# Polar metabolites in fasting serum of male race-walking athletes (Homo sapiens)

Serum was taken from young male student race walkers in the morning after an overnight fast, before a race-walking session. Polar small molecules such as amino acids, nucleosides and their derivatives were quantified by targeted hydrophilic-interaction chromatography with tandem mass spectrometry.

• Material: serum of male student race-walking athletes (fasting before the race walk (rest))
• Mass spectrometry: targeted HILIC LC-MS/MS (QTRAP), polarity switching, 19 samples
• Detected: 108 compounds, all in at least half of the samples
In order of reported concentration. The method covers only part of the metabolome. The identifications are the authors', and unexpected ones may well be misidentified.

| Rank | Compound |
| --- | --- |
| 1 | Glutamine |
| 2 | Uric acid |
| 3 | Alanine |
| 4 | Lysine |
| 5 | Valine |
| 6 | Glycine |
| 7 | Leucine |
| 8 | Threonine |
| 9 | Proline |
| 10 | Serine |
| 11 | Tyrosine |
| 12 | Isoleucine |
| 13 | Tryptophan |
| 14 | Phenylalanine |
| 15 | Creatinine |
| 16 | Glutamic acid |
| 17 | Asparagine |
| 18 | Carnitine |
| 19 | Taurine |
| 20 | Methionine |
| 21 | Betaine |
| 22 | Creatine |
| 23 | Cystine |
| 24 | Arginine |
| 25 | Hydroxyproline |
| 26 | Citrulline |
| 27 | Ornithine |
| 28 | 2-Aminobutyric acid |
| 29 | Tryptophan betaine |
| 30 | N1-Acetylspermidine |
| 31 | Pyroglutamic acid |
| 32 | N-Acetyltryptophan |
| 33 | Choline |
| 34 | Aspartic acid |
| 35 | Ethanolamine |
| 36 | 3-Methylhistidine |
| 37 | 1-Methylhistidine |
| 38 | Uridine |
| 39 | Pseudouridine |
| 40 | Guanidoacetic acid |
| 41 | Hypoxanthine |
| 42 | Sarcosine |
| 43 | beta-Alanine |
| 44 | Indoleacetic acid |
| 45 | N1-Methyl-2-pyridone-5-carboxamide |
| 46 | 2-Pyrrolidinone |
| 47 | Xanthine |
| 48 | Hypotaurine |
| 49 | Trimethylamine N-oxide |
| 50 | Kynurenine |
| 51 | Aminoadipic acid |
| 52 | 4-Guanidinobutanoic acid |
| 53 | Phenylacetylglutamine |
| 54 | Methionine sulfoxide |
| 55 | Pipecolic acid |
| 56 | N-Acetylalanine |
| 57 | 3-Amino-2-piperidone |
| 58 | O-Acetylserine |
| 59 | Homoarginine |
| 60 | Trimethylamine |
| 61 | N-Acetylthreonine |
| 62 | N-Acetylglutamic acid |
| 63 | SDMA |
| 64 | Dihydrouridine |
| 65 | N-Acetyl-beta-alanine |
| 66 | Dimethylglycine |
| 67 | Glycyl-valine |
| 68 | N-Acetylaspartic acid |
| 69 | N6-Acetyllysine |
| 70 | Nicotinamide |
| 71 | S-Adenosylhomocysteine |
| 72 | Serotonin |
| 73 | Thyroxine |
| 74 | 5-Methyluridine |
| 75 | Pantothenic acid |
| 76 | N-Formylmethionine |
| 77 | 4-Acetamidobutanoic acid |
| 78 | N-Acetylvaline |
| 79 | Uracil |
| 80 | 1-Methylinosine |
| 81 | Leucyl-leucine |
| 82 | Trigonelline |
| 83 | Cytidine |
| 84 | 1-Methylguanosine |
| 85 | GABA |
| 86 | N-alpha-Acetylarginine |
| 87 | N-Acetyltyrosine |
| 88 | N-Acetylphenylalanine |
| 89 | N-Acetylmethionine |
| 90 | 1-Methyladenosine |
| 91 | N-Acetylhistidine |
| 92 | N2,N2-Dimethylguanosine |
| 93 | N-Acetyllysine |
| 94 | Cytosine |
| 95 | Carnosine |
| 96 | 2'-O-Methyluridine |
| 97 | 1-Methylnicotinamide |
| 98 | Leucyl-glycine |
| 99 | Cysteic acid |
| 100 | N2-Methylguanine |
| 101 | 7-Methylguanine |
| 102 | 5'-Methylthioadenosine |
| 103 | 4-Pyridoxic acid |
| 104 | N-Acetylglutamine |
| 105 | Ophthalmic acid |
| 106 | Histamine |
| 107 | N6-Methyladenosine |
| 108 | Melatonin |

Free amino acids dominate, led by glutamine and alanine, with lysine, valine, glycine and leucine close behind. Uric acid, the end product of purine breakdown in humans, is also among the most abundant compounds.